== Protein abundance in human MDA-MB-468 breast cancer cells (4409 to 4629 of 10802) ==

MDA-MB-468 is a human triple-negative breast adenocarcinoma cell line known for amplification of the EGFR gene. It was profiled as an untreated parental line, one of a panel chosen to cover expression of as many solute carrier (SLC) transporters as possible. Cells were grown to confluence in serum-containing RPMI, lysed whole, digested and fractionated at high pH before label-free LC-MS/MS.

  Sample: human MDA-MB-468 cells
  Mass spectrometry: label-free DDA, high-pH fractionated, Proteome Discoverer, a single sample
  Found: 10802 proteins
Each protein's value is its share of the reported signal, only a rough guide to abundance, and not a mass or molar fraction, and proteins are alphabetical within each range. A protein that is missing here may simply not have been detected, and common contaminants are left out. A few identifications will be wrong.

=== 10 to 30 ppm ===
  ABCC1 [P33527]
  ABCC4 [O15439]
  ABCD1 [P33897]
  ABR [Q12979]
  ABRACL [Q9P1F3]
  ACADSB [P45954]
  ACBD5 [Q5T8D3]
  ACTR1B [P42025]
  AKAP10 [O43572]
  AKT1S1 [Q96B36]
  ALG9 [Q9H6U8]
  ANK2 [Q01484]
  ANKRD27 [Q96NW4]
  ANO1 [Q5XXA6]
  APOBEC3B [Q9UH17]
  APOE [P02649]
  APOO [Q9BUR5]
  ARFIP2 [P53365]
  ARHGAP39 [Q9C0H5]
  ARID5B [Q14865]
  ASDURF [L0R819]
  ASTE1 [Q2TB18]
  ATP6V0D2 [Q8N8Y2]
  B3GAT3 [O94766]
  B3GLCT [Q6Y288]
  B9D1 [Q9UPM9]
  BEND3 [Q5T5X7]
  BLOC1S1 [P78537]
  BORCS5 [Q969J3]
  CALCOCO1 [Q9P1Z2]
  CBR4 [Q8N4T8]
  CCDC51 [Q96ER9]
  CCDC88A [Q3V6T2]
  CD55 [P08174]
  CDC37L1 [Q7L3B6]
  CDCA2 [Q69YH5]
  CDCA5 [Q96FF9]
  CDK6 [Q00534]
  CENPC [Q03188]
  CENPP [Q6IPU0]
  CEP97 [Q8IW35]
  CHAC2 [Q8WUX2]
  CHURC1 [Q8WUH1]
  CIC [Q96RK0]
  COIL [P38432]
  CPNE2 [Q96FN4]
  CRABP1 [P29762]
  CREB1 [P16220]
  CROCC [Q5TZA2]
  CRTC2 [Q53ET0]
  CSNK1D [P48730]
  DCAF6 [Q58WW2]
  DDA1 [Q9BW61]
  DDX49 [Q9Y6V7]
  DECR2 [Q9NUI1]
  DENND10 [Q8TCE6]
  DHRS11 [Q6UWP2]
  DLGAP4 [Q9Y2H0]
  DMD [P11532]
  DNAJB2 [P25686]
  DNAJC17 [Q9NVM6]
  DNMT3A [Q9Y6K1]
  DSN1 [Q9H410]
  DUS1L [Q6P1R4]
  DVL2 [O14641]
  ECM1 [Q16610]
  EFR3A [Q14156]
  ELOVL1 [Q9BW60]
  EPB41L5 [Q9HCM4]
  EPHB3 [P54753]
  EXOC6 [Q8TAG9]
  EXOSC5 [Q9NQT4]
  FABP5 [Q01469]
  FAM136A [Q96C01]
  FAM184A [Q8NB25]
  FBXO28 [Q9NVF7]
  FDX1 [P10109]
  FKBP10 [Q96AY3]
  FOXK2 [Q01167]
  FRK [P42685]
  GATB [O75879]
  GFM2 [Q969S9]
  GIT2 [Q14161]
  GK [P32189]
  GNAI1 [P63096]
  GNPDA2 [Q8TDQ7]
  GZF1 [Q9H116]
  HABP2 [Q14520]
  HAUS5 [O94927]
  HECTD4 [Q9Y4D8]
  HELZ [P42694]
  HPS3 [Q969F9]
  HTRA2 [O43464]
  HUS1 [O60921]
  ICE1 [Q9Y2F5]
  IFNGR1 [P15260]
  IFT27 [Q9BW83]
  IGF2BP1 [Q9NZI8]
  INTS5 [Q6P9B9]
  ISG20L2 [Q9H9L3]
  ITPK1 [Q13572]
  JMJD6 [Q6NYC1]
  KCTD3 [Q9Y597]
  LAGE3 [Q14657]
  LCMT1 [Q9UIC8]
  LIN9 [Q5TKA1]
  LYN [P07948]
  MAD2L1 [Q13257]
  MAP3K5 [Q99683]
  MED17 [Q9NVC6]
  MED25 [Q71SY5]
  METTL15 [A6NJ78]
  MIB1 [Q86YT6]
  MINPP1 [Q9UNW1]
  MISP [Q8IVT2]
  MKNK1 [Q9BUB5]
  MPDZ [O75970]
  MRPS21 [P82921]
  MTMR9 [Q96QG7]
  MTPAP [Q9NVV4]
  MYADM [Q96S97]
  MYO19 [Q96H55]
  NCKIPSD [Q9NZQ3]
  NDRG2 [Q9UN36]
  NEDD1 [Q8NHV4]
  NEFL [P07196]
  NF2 [P35240]
  NFATC2IP [Q8NCF5]
  NFXL1 [Q6ZNB6]
  NHEJ1 [Q9H9Q4]
  NPAT [Q14207]
  NPEPL1 [Q8NDH3]
  NR2C2AP [Q86WQ0]
  NUDT3 [O95989]
  NUDT8 [Q8WV74]
  OSBPL10 [Q9BXB5]
  OSBPL2 [Q9H1P3]
  OSBPL6 [Q9BZF3]
  PEX11B [O96011]
  PHF23 [Q9BUL5]
  PHF8 [Q9UPP1]
  PLCH1 [Q4KWH8]
  PLPP2 [O43688]
  PLPP3 [O14495]
  PMS2 [P54278]
  PNKD [Q8N490]
  POLE2 [P56282]
  POLR2D [O15514]
  POLR3B [Q9NW08]
  PPP1R37 [O75864]
  PTGIS [Q16647]
  PTGR3 [Q8N4Q0]
  PTPRJ [Q12913]
  PTRH2 [Q9Y3E5]
  PXK [Q7Z7A4]
  PYGL [P06737]
  RAB22A [Q9UL26]
  RAB4B [P61018]
  RBIS [Q8N0T1]
  RIMOC1 [A6NDU8]
  RP2 [O75695]
  RRAGA [Q7L523]
  RRP7A [Q9Y3A4]
  RRP8 [O43159]
  SHFL [Q9NUL5]
  SIGIRR [Q6IA17]
  SLBP [Q14493]
  SLC12A4 [Q9UP95]
  SLC20A2 [Q08357]
  SLC25A22 [Q9H936]
  SLC6A9 [P48067]
  SMARCAL1 [Q9NZC9]
  SMURF2 [Q9HAU4]
  SOX9 [P48436]
  SPAG1 [Q07617]
  SPDL1 [Q96EA4]
  SPIN4 [Q56A73]
  STAT2 [P52630]
  STEEP1 [Q9H5V9]
  STX6 [O43752]
  SULT1A4 [P0DMN0]
  SYTL1 [Q8IYJ3]
  SYVN1 [Q86TM6]
  TAF7 [Q15545]
  TAOK2 [Q9UL54]
  TCEAL4 [Q96EI5]
  TFDP1 [Q14186]
  THG1L [Q9NWX6]
  TINF2 [Q9BSI4]
  TMA16 [Q96EY4]
  TMBIM1 [Q969X1]
  TMEM106B [Q9NUM4]
  TMEM223 [A0PJW6]
  TNIP2 [Q8NFZ5]
  TNRC18 [O15417]
  TPRKB [Q9Y3C4]
  TRIM11 [Q96F44]
  TRIM21 [P19474]
  TRIM27 [P14373]
  TRIM32 [Q13049]
  TUT1 [Q9H6E5]
  UBE2J1 [Q9Y385]
  UBP1 [Q9NZI7]
  UCHL1 [P09936]
  VKORC1L1 [Q8N0U8]
  VPS37A [Q8NEZ2]
  VTI1B [Q9UEU0]
  WAC [Q9BTA9]
  WDCP [Q9H6R7]
  WDR13 [Q9H1Z4]
  WDR24 [Q96S15]
  WDR37 [Q9Y2I8]
  WDR59 [Q6PJI9]
  WFS1 [O76024]
  WWC1 [Q8IX03]
  YBX2 [Q9Y2T7]
  YIF1B [Q5BJH7]
  ZC3HC1 [Q86WB0]
  ZNF574 [Q6ZN55]
  ZNF800 [Q2TB10]
  ZSWIM8 [A7E2V4]